# CYP2J22 Uncharacterized protein in Gallus gallus [A0A1L1RRG6]

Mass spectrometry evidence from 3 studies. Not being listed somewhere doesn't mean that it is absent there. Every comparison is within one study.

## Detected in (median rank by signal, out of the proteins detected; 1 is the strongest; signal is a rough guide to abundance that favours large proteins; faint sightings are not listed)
  bursa of Fabricius (Gallus gallus with Reticuloendotheliosis virus); rank 3500 of 5600 (1 study)
  chondrogenic micromass culture; rank 4000 of 5900 (1 study)

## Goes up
  day 6 vs day 1 of chondrogenic culture — chondrogenic micromass cultures from chicken embryonic limb bud chondroprogenitor cells — 1.6-fold (n=3)

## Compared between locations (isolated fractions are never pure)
  migrasomes (collagen) vs cell body — Gallus gallus embryo cells — 3.2-fold higher (n=3)